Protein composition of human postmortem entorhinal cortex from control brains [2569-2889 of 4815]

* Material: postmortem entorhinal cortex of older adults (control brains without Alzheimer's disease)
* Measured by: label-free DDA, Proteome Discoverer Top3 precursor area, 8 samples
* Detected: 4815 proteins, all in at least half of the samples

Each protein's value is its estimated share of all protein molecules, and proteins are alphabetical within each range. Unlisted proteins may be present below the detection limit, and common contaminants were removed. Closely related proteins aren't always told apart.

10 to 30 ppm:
A1BG (Alpha-1B-glycoprotein); ABCF3 (ATP-binding cassette sub-family F member 3); ABHD11 (sn-1-specific diacylglycerol lipase ABHD11); ABHD17B (Alpha/beta hydrolase domain-containing protein 17B); ABL2 (Tyrosine-protein kinase ABL2); ACADSB (Short/branched chain specific acyl-CoA dehydrogenase, mitochondrial); ACAP2 (Arf-GAP with coiled-coil, ANK repeat and PH domain-containing protein 2); ACOT8 (Acyl-coenzyme A thioesterase 8); ACOX1 (Peroxisomal acyl-coenzyme A oxidase 1); ACSL1 (Long-chain-fatty-acid--CoA ligase 1); ACSL4 (Long-chain-fatty-acid--CoA ligase 4); ACSS2 (Acetyl-coenzyme A synthetase, cytoplasmic); ACTN1 (Alpha-actinin-1); ADCY5 (Adenylate cyclase type 5); ADGRB2 (Adhesion G protein-coupled receptor B2); ADORA1 (Adenosine receptor A1); AIMP2 (Aminoacyl tRNA synthase complex-interacting multifunctional protein 2); AKAP1 (A-kinase anchor protein 1, mitochondrial); ALDH18A1 (Delta-1-pyrroline-5-carboxylate synthase); ALOX5AP (Arachidonate 5-lipoxygenase-activating protein); ALS2 (Alsin).
ANKS1B (Ankyrin repeat and sterile alpha motif domain-containing protein 1B); ANO6 (Anoctamin-6); AP1B1 (AP-1 complex subunit beta-1); APLP2 (Amyloid beta precursor like protein 2); APOB (Apolipoprotein B-100); ARHGAP32 (Rho GTPase-activating protein 32); ARHGAP5 (Rho GTPase-activating protein 5); ARL2 (ADP-ribosylation factor-like protein 2); ARL8A (ADP-ribosylation factor-like protein 8A); ARMCX3 (Armadillo repeat-containing X-linked protein 3); ARPC1B (Actin-related protein 2/3 complex subunit 1B); ARPP21 (cAMP-regulated phosphoprotein 21); ASL (Argininosuccinate lyase); ASPH (Aspartyl/asparaginyl beta-hydroxylase); ASPHD2 (Aspartate beta-hydroxylase domain-containing protein 2); ASTN1 (Astrotactin-1); ATG3 (Ubiquitin-like-conjugating enzyme ATG3); ATG4B (Cysteine protease ATG4B); ATRN (Attractin); ATXN2 (Ataxin-2); B3GAT3 (Galactosylgalactosylxylosylprotein 3-beta-glucuronosyltransferase 3).
BAG5 (BAG family molecular chaperone regulator 5); BLMH (Bleomycin hydrolase); BOLA2 (BolA-like protein 2); CA4 (Carbonic anhydrase 4); CACHD1 (VWFA and cache domain-containing protein 1); CACNB1 (Voltage-dependent L-type calcium channel subunit beta-1); CADPS (Calcium-dependent secretion activator 1); CALB1 (Calbindin); CAPN5 (Calpain-5); CARM1 (Histone-arginine methyltransferase CARM1); CC2D1B (Coiled-coil and C2 domain-containing protein 1B); CCSAP (Centriole, cilia and spindle-associated protein); CCZ1B (Vacuolar fusion protein CCZ1 homolog B); CDH10 (Cadherin-10); CDH4 (Cadherin-4); CDKN1B (Cyclin-dependent kinase inhibitor 1B); CHM (Rab proteins geranylgeranyltransferase component A 1); CHN1 (N-chimaerin); CIRBP (Cold-inducible RNA-binding protein); CLCN3 (H(+)/Cl(-) exchange transporter 3); CMPK2 (UMP-CMP kinase 2, mitochondrial).
CNDP1 (Beta-Ala-His dipeptidase); COMMD5 (COMM domain-containing protein 5); COPS8 (COP9 signalosome complex subunit 8); COQ5 (2-methoxy-6-polyprenyl-1,4-benzoquinol methylase, mitochondrial); CP (Ceruloplasmin); CPNE2 (Copine-2); CPT1C (Palmitoyl thioesterase CPT1C); CRELD1 (Protein disulfide isomerase CRELD1); CSPG5 (Chondroitin sulfate proteoglycan 5); CSTB (Cystatin-B); CTBP2 (C-terminal-binding protein 2); CTSZ (Cathepsin Z); CYB5R2 (NADH-cytochrome b5 reductase 2); CYP46A1 (Cholesterol 24-hydroxylase); CYTH2 (Cytohesin-2); CYTH3 (Cytohesin-3); D2HGDH (D-2-hydroxyglutarate dehydrogenase, mitochondrial); DAGLA (Diacylglycerol lipase-alpha); DAZAP1 (DAZ-associated protein 1); DCLK1 (Serine/threonine-protein kinase DCLK1); DCTN3 (Dynactin subunit 3).
DCTN5 (Dynactin subunit 5); DDOST (Dolichyl-diphosphooligosaccharide--protein glycosyltransferase 48 kDa subunit); DDX42 (ATP-dependent RNA helicase DDX42); DEK (Protein DEK); DENND1A (DENN domain-containing protein 1A); DFFA (DNA fragmentation factor subunit alpha); DGUOK (Deoxyguanosine kinase, mitochondrial); DHODH (Dihydroorotate dehydrogenase (quinone), mitochondrial); DHRS7 (Dehydrogenase/reductase SDR family member 7); DLGAP1 (Disks large-associated protein 1); DNAJC13 (DnaJ homolog subfamily C member 13); DNAJC3 (DnaJ homolog subfamily C member 3); DNAJC8 (DnaJ homolog subfamily C member 8); DNM1L (Dynamin-1-like protein); DPM1 (Dolichol-phosphate mannosyltransferase subunit 1); ECPAS (Proteasome adapter and scaffold protein ECM29); EDC4 (Enhancer of mRNA-decapping protein 4); EEFSEC (Selenocysteine-specific elongation factor); EIF2B1 (Translation initiation factor eIF2B subunit alpha); EIF2B4 (Translation initiation factor eIF2B subunit delta); EIF2B5 (Translation initiation factor eIF2B subunit epsilon).
EIF3F (Eukaryotic translation initiation factor 3 subunit F); EIF3K (Eukaryotic translation initiation factor 3 subunit K); EIF3M (Eukaryotic translation initiation factor 3 subunit M); EIF4EBP2 (Eukaryotic translation initiation factor 4E-binding protein 2); ELAVL2 (ELAV-like protein 2); ELMO1 (Engulfment and cell motility protein 1); EML2 (Echinoderm microtubule-associated protein-like 2); EPHX2 (Bifunctional epoxide hydrolase 2); EPHX4 (Epoxide hydrolase 4); ERC1 (ELKS/Rab6-interacting/CAST family member 1); ETF1 (Eukaryotic peptide chain release factor subunit 1); FA2H (Fatty acid 2-hydroxylase); FAHD2A (Oxaloacetate tautomerase FAHD2A, mitochondrial); FBXL20 (F-box/LRR-repeat protein 20); FCSK (L-fucose kinase); FDX2 (Ferredoxin-2, mitochondrial); FGFR1OP2 (FGFR1 oncogene partner 2); FIS1 (Mitochondrial fission 1 protein); FKBP5 (Peptidyl-prolyl cis-trans isomerase FKBP5); FNBP1 (Formin-binding protein 1); FRMD4A (FERM domain-containing protein 4A).
FUNDC2 (FUN14 domain-containing protein 2); FUS (RNA-binding protein FUS); FXR2 (RNA-binding protein FXR2); GABRB1 (Gamma-aminobutyric acid receptor subunit beta-1); GBP1 (Guanylate-binding protein 1); GDPD1 (Lysophospholipase D GDPD1); GGA3 (ADP-ribosylation factor-binding protein GGA3); GHITM (Growth hormone-inducible transmembrane protein); GLB1 (Beta-galactosidase); GPT (Alanine aminotransferase 1); GRIA4 (Glutamate receptor 4); GRIN2A (Glutamate receptor ionotropic, NMDA 2A); GRM1 (Metabotropic glutamate receptor 1); GRN (Progranulin); HARS2 (Histidine--tRNA ligase, mitochondrial); HCCS (Holocytochrome c-type synthase); HECTD3 (E3 ubiquitin-protein ligase HECTD3); HNMT (Histamine N-methyltransferase); HNRNPF (Heterogeneous nuclear ribonucleoprotein F); HRAS (GTPase HRas); HYI (Putative hydroxypyruvate isomerase).
ITSN2 (Intersectin-2); JAM2 (Junctional adhesion molecule B); KCNA2 (Potassium voltage-gated channel subfamily A member 2); KCND3 (A-type voltage-gated potassium channel KCND3); KHDRBS1 (KH domain-containing, RNA-binding, signal transduction-associated protein 1); KIF5A (Kinesin heavy chain isoform 5A); KIT (Mast/stem cell growth factor receptor Kit); KLC4 (Kinesin light chain 4); KYAT3 (Kynurenine--oxoglutarate transaminase 3); L2HGDH (L-2-hydroxyglutarate dehydrogenase, mitochondrial); LAMTOR4 (Ragulator complex protein LAMTOR4); LGI4 (Leucine-rich repeat LGI family member 4); LIMS1 (LIM and senescent cell antigen-like-containing domain protein 1); LPCAT4 (Lysophospholipid acyltransferase LPCAT4); LRP1B (Low-density lipoprotein receptor-related protein 1B); LSM4 (U6 snRNA-associated Sm-like protein LSm4); LSM7 (U6 snRNA-associated Sm-like protein LSm7); LZTFL1 (Leucine zipper transcription factor-like protein 1); MAEA (E3 ubiquitin-protein transferase MAEA); MAGI1 (Membrane-associated guanylate kinase, WW and PDZ domain-containing protein 1); MAP2K7 (Dual specificity mitogen-activated protein kinase kinase 7).
MAPK9 (Mitogen-activated protein kinase 9); MARCHF5 (E3 ubiquitin-protein ligase MARCHF5); MARK4 (MAP/microtubule affinity-regulating kinase 4); MAST3 (Microtubule-associated serine/threonine-protein kinase 3); MBP (Myelin basic protein); MEAF6 (Chromatin modification-related protein MEAF6); MEAK7 (MTOR-associated protein MEAK7); MPP1 (55 kDa erythrocyte membrane protein); MTAP (S-methyl-5'-thioadenosine phosphorylase); MTMR12 (Myotubularin-related protein 12); MTX2 (Metaxin-2); NAMPT (Nicotinamide phosphoribosyltransferase); NAT8L (N-acetylaspartate synthetase); NCK2 (Cytoplasmic protein NCK2); NCS1 (Neuronal calcium sensor 1); NDUFA1 (NADH dehydrogenase [ubiquinone] 1 alpha subcomplex subunit 1); NELL2 (Protein kinase C-binding protein NELL2); NISCH (Nischarin); NLRX1 (NLR family member X1); NMRAL1 (NmrA-like family domain-containing protein 1); NMT1 (Glycylpeptide N-tetradecanoyltransferase 1).
NOL3 (Nucleolar protein 3); NOS1 (Nitric oxide synthase 1); NPEPL1 (Probable aminopeptidase NPEPL1); NRIP2 (Nuclear receptor-interacting protein 2); NT5E (5'-nucleotidase); NTRK3 (NT-3 growth factor receptor); NUBPL (Iron-sulfur cluster transfer protein NUBPL); NUP205 (Nuclear pore complex protein Nup205); OCIAD2 (OCIA domain-containing protein 2); OGFR (Opioid growth factor receptor); OPHN1 (Oligophrenin-1); OVCA2 (Esterase OVCA2); OXSR1 (Serine/threonine-protein kinase OSR1); PACS2 (Phosphofurin acidic cluster sorting protein 2); PBLD (Phenazine biosynthesis-like domain-containing protein); PCSK1 (Neuroendocrine convertase 1); PI4K2A (Phosphatidylinositol 4-kinase type 2-alpha); PLEKHA5 (Pleckstrin homology domain-containing family A member 5); POLR1D (DNA-directed RNA polymerases I and III subunit RPAC2); POMGNT2 (Protein O-linked-mannose beta-1,4-N-acetylglucosaminyltransferase 2); PPP1CC (Serine/threonine-protein phosphatase PP1-gamma catalytic subunit).
PPP2R2D (Serine/threonine-protein phosphatase 2A 55 kDa regulatory subunit B delta isoform); PRDX4 (Peroxiredoxin-4); PRDX5 (Peroxiredoxin-5, mitochondrial); PRKAA2 (5'-AMP-activated protein kinase catalytic subunit alpha-2); PTBP2 (Polypyrimidine tract-binding protein 2); PTGR2 (Prostaglandin reductase 2); PTPN5 (Tyrosine-protein phosphatase non-receptor type 5); RAB15 (Ras-related protein Rab-15); RAB27B (Ras-related protein Rab-27B); RAB3B (Ras-related protein Rab-3B); RAB8A (Ras-related protein Rab-8A); RABGEF1 (Rab5 GDP/GTP exchange factor); RABIF (Guanine nucleotide exchange factor MSS4); RARS1 (Arginine--tRNA ligase, cytoplasmic); RASA1 (Ras GTPase-activating protein 1); RASGRF1 (Ras-specific guanine nucleotide-releasing factor 1); RBM12B (RNA-binding protein 12B); RBM25 (RNA-binding protein 25); RBM39 (RNA-binding protein 39); RBM4 (RNA-binding protein 4); RETREG2 (Reticulophagy regulator 2).
RFTN2 (Raftlin-2); RNF214 (RING finger protein 214); RPL29 (Large ribosomal subunit protein eL29); RRAS (Ras-related protein R-Ras); RSU1 (Ras suppressor protein 1); RUVBL1 (RuvB-like 1); S100A13 (Protein S100-A13); SARNP (SAP domain-containing ribonucleoprotein); SCO2 (Protein SCO2 homolog, mitochondrial); SCRIB (Protein scribble homolog); SEC23IP (SEC23-interacting protein); SEL1L (Protein sel-1 homolog 1); SEMA4D (Semaphorin-4D); SERPINF1 (Pigment epithelium-derived factor); SESTD1 (SEC14 domain and spectrin repeat-containing protein 1); SEZ6L (Seizure 6-like protein); SF3A3 (Splicing factor 3A subunit 3); SIAE (Sialate O-acetylesterase); SIK3 (Serine/threonine-protein kinase SIK3); SIRT3 (NAD-dependent protein deacetylase sirtuin-3, mitochondrial); SLC22A17 (Solute carrier family 22 member 17).
SLC25A10 (Mitochondrial dicarboxylate carrier); SLC27A1 (Long-chain fatty acid transport protein 1); SLC41A3 (Solute carrier family 41 member 3); SLC9A7 (Sodium/hydrogen exchanger 7); SMARCA2 (SWI/SNF-related matrix-associated actin-dependent regulator of chromatin subfamily A member 2); SMYD5 (Protein-lysine N-trimethyltransferase SMYD5); SNRPB (Small nuclear ribonucleoprotein-associated proteins B and B'); SNRPN (Small nuclear ribonucleoprotein-associated protein N); SNU13 (NHP2-like protein 1); SNX17 (Sorting nexin-17); SNX18 (Sorting nexin-18); SORBS1 (Sorbin and SH3 domain-containing protein 1); SORCS3 (VPS10 domain-containing receptor SorCS3); SPAG9 (C-Jun-amino-terminal kinase-interacting protein 4); SPAST (Spastin); SPON1 (Spondin-1); SRRM2 (Serine/arginine repetitive matrix protein 2); SRSF4 (Serine/arginine-rich splicing factor 4); SSR4 (Translocon-associated protein subunit delta); STK24 (Serine/threonine-protein kinase 24); STMN2 (Stathmin-2).
STRN3 (Striatin-3); STX17 (Syntaxin-17); SUGT1 (Protein SGT1 homolog); TAOK2 (Serine/threonine-protein kinase TAO2); TARS3 (Threonine--tRNA ligase 2, cytoplasmic); TBC1D15 (TBC1 domain family member 15); TBC1D4 (TBC1 domain family member 4); TBK1 (Serine/threonine-protein kinase TBK1); TCEA1 (Transcription elongation factor A protein 1); TCP11L1 (T-complex protein 11-like protein 1); TECPR1 (Tectonin beta-propeller repeat-containing protein 1); THNSL1 (Threonine synthase-like 1); TIMM10 (Mitochondrial import inner membrane translocase subunit Tim10); TIMM8A (Mitochondrial import inner membrane translocase subunit Tim8 A); TMED4 (Transmembrane emp24 domain-containing protein 4); TMEM106B (Transmembrane protein 106B); TMEM121B (Transmembrane protein 121B); TMEM63B (Mechanosensitive cation channel TMEM63B); TMX2 (Thioredoxin-related transmembrane protein 2); TOR1A (Torsin-1A); TOR1AIP1 (Torsin-1A-interacting protein 1).
TRA2A (Transformer-2 protein homolog alpha); TRAPPC5 (Trafficking protein particle complex subunit 5); TRIM36 (E3 ubiquitin-protein ligase TRIM36); TRIM46 (Tripartite motif-containing protein 46); TRPV2 (Transient receptor potential cation channel subfamily V member 2); TSC22D4 (TSC22 domain family protein 4); TSPAN15 (Tetraspanin-15); TSR2 (Pre-rRNA-processing protein TSR2 homolog); TTLL12 (Tubulin--tyrosine ligase-like protein 12); TTYH3 (Protein tweety homolog 3); TWF1 (Twinfilin-1); UBE3A (Ubiquitin-protein ligase E3A); UBR1 (E3 ubiquitin-protein ligase UBR1); UMPS (Uridine 5'-monophosphate synthase); UROD (Uroporphyrinogen decarboxylase); USP24 (Ubiquitin carboxyl-terminal hydrolase 24); USP32 (Ubiquitin carboxyl-terminal hydrolase 32); USP47 (Ubiquitin carboxyl-terminal hydrolase 47); VAMP7 (Vesicle-associated membrane protein 7); VPS13D (Intermembrane lipid transfer protein VPS13D); VPS4B (Vacuolar protein sorting-associated protein 4B).
VWF (von Willebrand factor); WASF2 (Actin-binding protein WASF2); WDR82 (WD repeat-containing protein 82); YES1 (Tyrosine-protein kinase Yes); YOD1 (Ubiquitin thioesterase OTU1); ZYX (Zyxin).